**SAP2 (Eukaryotic aspartyl protease family protein) in Arabidopsis thaliana**

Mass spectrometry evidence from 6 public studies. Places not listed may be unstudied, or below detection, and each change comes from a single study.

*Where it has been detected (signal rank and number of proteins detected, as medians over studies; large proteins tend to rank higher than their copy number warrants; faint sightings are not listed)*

seed | rank 470 of 7800 (1 study)
leaf | rank 960 of 2100 (3 studies, 790 to 1400)
whole plant | rank 6300 of 10000 (1 study)

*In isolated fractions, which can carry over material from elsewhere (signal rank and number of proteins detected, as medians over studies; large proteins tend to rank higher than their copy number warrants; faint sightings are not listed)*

seed, polysomes | rank 480 of 5300 (1 study)
seed, monosomes | rank 630 of 6300 (1 study)

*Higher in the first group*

rosette leaves of hydroponically grown Arabidopsis thaliana Col-0 plants | simultaneous copper and iron deficiency vs control | 1.5-fold (n=4)
seeds of Arabidopsis thaliana accession Col-0 | imbibed (48 h) vs after-ripened seeds, monosomal fraction | 2.5-fold (n=3)
seeds of Arabidopsis thaliana accession Col-0 | imbibed (48 h) vs freshly harvested seeds, polysomal fraction | 7-fold (n=3)

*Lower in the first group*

seeds of Arabidopsis thaliana accession Cvi-0 vs seeds of Arabidopsis thaliana accession Col-0 | Cvi-0 vs Col-0, imbibed seeds, monosomal fraction | 2-fold (n=3)
seeds of Arabidopsis thaliana accession Cvi-0 vs seeds of Arabidopsis thaliana accession Col-0 | Cvi-0 vs Col-0, imbibed seeds, polysomal fraction | 3.1-fold (n=3)